Metabolites in cecal contents of streptomycin-treated versus untreated C57BL/6 mice

Cecal contents from adult C57BL/6 mice with or without streptomycin treatment were profiled by LC-MS in positive ion mode. Streptomycin, an aminoglycoside antibiotic, strips away much of the dense microbial community of the cecum. This depletion removes the colonization resistance that normally limits Salmonella. The study links this resistance to the microbiota's consumption of nutrients, particularly amino acids, that the pathogen would otherwise use.

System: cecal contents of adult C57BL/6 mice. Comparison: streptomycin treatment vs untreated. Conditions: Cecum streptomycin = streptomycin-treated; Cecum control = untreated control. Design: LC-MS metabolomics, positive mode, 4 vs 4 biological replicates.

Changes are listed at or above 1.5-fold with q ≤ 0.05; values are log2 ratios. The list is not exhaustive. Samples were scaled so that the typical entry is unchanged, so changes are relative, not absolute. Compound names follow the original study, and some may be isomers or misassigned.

Of 147 compounds tested, 44 were higher and 49 lower in “Cecum streptomycin” than in “Cecum control”.

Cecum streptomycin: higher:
Urea: +5.9, 4/4 agree, q=1e-07; Creatinine: +5.2, 4/4 agree, q=1e-07; Urocanic acid: +5.0, 4/4 agree, q=2e-07; Ophthalmic acid: +4.7, 4/4 agree, q=2e-07; Cytidine: +4.4, 4/4 agree, q=2e-07; Deoxycytidine: +4.2, 4/4 agree, q=1e-07; Leu-Leu-Tyr: +4.1, 4/4 agree, q=0.0008; Cytosine: +3.7, 4/4 agree, q=8e-05; 4-Guanidinobutanoic acid: +3.4, 4/4 agree, q=5e-07; Trigonelline: +3.2, 4/4 agree, q=8e-05; Hydroxyproline: +3.2, 4/4 agree, q=8e-06; 1-Methylnicotinamide: +2.8, 4/4 agree, q=0.003; Choline: +2.5, 4/4 agree, q=3e-05; Carnitine: +2.5, 4/4 agree, q=5e-05; Proline betaine: +2.4, 4/4 agree, q=8e-05; N-Acetylhistidine: +2.4, 4/4 agree, q=0.0001; GABA: +2.4, 4/4 agree, q=2e-05; Creatine: +2.4, 4/4 agree, q=0.0002; N-Acetylvaline: +2.3, 4/4 agree, q=1e-05; Argininosuccinic acid: +2.3, 4/4 agree, q=5e-06; Ornithine: +2.3, 4/4 agree, q=2e-05; CAR 2:0: +2.3, 4/4 agree, q=7e-06; Carnosine: +2.1, 4/4 agree, q=8e-05; Guanidinosuccinic acid: +2.0, 4/4 agree, q=0.002; Proline: +2.0, 4/4 agree, q=0.003.
Xanthosine: +1.8, 4/4 agree, q=0.0004; 5-Hydroxylysine: +1.8, 4/4 agree, q=0.0006; Mannosamine: +1.7, 4/4 agree, q=0.001; Serine: +1.7, 4/4 agree, q=0.03; Asparagine: +1.6, 4/4 agree, q=0.007; Threonine: +1.6, 4/4 agree, q=0.0007; Betaine: +1.6, 4/4 agree, q=0.0002; Citrulline: +1.5, 4/4 agree, q=0.0004; N-Acetylglucosylamine: +1.5, 4/4 agree, q=0.004; Spermine: +1.1, 4/4 agree, q=0.01; Imidazoleacetic acid: +0.8, 4/4 agree, q=0.006; Glu-Glu: +0.7, 4/4 agree, q=0.003; Anserine: +0.6, 4/4 agree, q=0.03.

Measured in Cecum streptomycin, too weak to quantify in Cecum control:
Saccharopine: 4/4 replicates; Trimethylamine N-oxide: 4/4 replicates; Dihydrobiopterin: 4/4 replicates; Betonicine: 4/4 replicates; gamma-Glutamylcysteine: 4/4 replicates; Glucosaminic acid: 4/4 replicates.

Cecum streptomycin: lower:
N-Methylalanine: -5.5, 2/2 agree, q=4e-05; Hypoxanthine: -5.0, 4/4 agree, q=0.0002; 1-Amino-2-propanol: -4.9, 4/4 agree, q=8e-07; gamma-Butyrobetaine: -4.7, 4/4 agree, q=2e-07; Nicotinamide: -4.2, 4/4 agree, q=7e-06; N1,N12-Diacetylspermine: -3.9, 4/4 agree, q=5e-06; Glycerophosphocholine: -3.8, 4/4 agree, q=0.0003; Trimethylamine: -3.7, 4/4 agree, q=4e-06.
Arginine: -3.7, 4/4 agree, q=2e-06; Pipecolic acid: -3.5, 4/4 agree, q=4e-06; Putrescine: -2.9, 4/4 agree, q=0.0005; S-Adenosylhomocysteine: -2.1, 2/2 agree, q=0.0002; Inosine: -2.1, 4/4 agree, q=0.001; Pyridoxamine 5'-phosphate: -2.0, 2/2 agree, q=0.002; Guanine: -2.0, 4/4 agree, q=0.002; Cystine: -1.9, 3/3 agree, q=0.002.
Adenine: -1.9, 4/4 agree, q=0.001; S-Adenosylmethionine: -1.9, 4/4 agree, q=0.0004; Taurine: -1.9, 4/4 agree, q=0.002; Serotonin: -1.8, 4/4 agree, q=2e-05; N6-Acetyllysine: -1.8, 4/4 agree, q=0.0004; 6-Aminohexanoic acid: -1.8, 2/2 agree, q=0.005; beta-Alanine: -1.7, 4/4 agree, q=4e-05; 1-Methylhistamine: -1.7, 4/4 agree, q=0.001.
5-Aminopentanoic acid: -1.6, 4/4 agree, q=0.003; Tyramine: -1.6, 4/4 agree, q=5e-05; N-Acetylornithine: -1.5, 4/4 agree, q=0.001; Agmatine: -1.5, 4/4 agree, q=0.0002; 5'-Methylthioadenosine: -1.4, 4/4 agree, q=0.002; Alanine: -1.3, 4/4 agree, q=0.007; Glutamine: -1.2, 4/4 agree, q=0.03; 3-Methylhistidine: -1.2, 4/4 agree, q=0.0008.
3-Amino-1,2-propanediol: -1.1, 3/3 agree, q=0.008; Homoserine: -1.1, 4/4 agree, q=0.02; 4-Aminobenzoic acid: -1.1, 4/4 agree, q=0.008; 5-Aminolevulinic acid: -1.0, 4/4 agree, q=0.001; N1-Acetylspermidine: -1.0, 4/4 agree, q=0.001; Indole-3-acetic acid: -0.9, 3/3 agree, q=0.01.

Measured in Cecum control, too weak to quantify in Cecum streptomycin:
Xanthine: 4/4 replicates; Uracil: 4/4 replicates; NMN: 4/4 replicates; 2-Aminoadipic acid: 4/4 replicates; 1,3-Diaminopropane: 4/4 replicates; 3-Aminoisobutyric acid: 4/4 replicates; N-Acetylhistamine: 4/4 replicates; Isoamylamine: 4/4 replicates.
Phenethylamine: 4/4 replicates; N-Methylglutamic acid: 4/4 replicates; 1-Aminocyclopropanecarboxylic acid: 4/4 replicates.

Urea rises about 59-fold after antibiotic treatment, which fits the loss of bacterial urease activity. Microbial amines such as trimethylamine and putrescine fall, and several others, including phenethylamine and isoamylamine, were not detected in treated animals. Proline, ornithine and serine are higher, consistent with less bacterial uptake of these nutrients, although arginine is lower.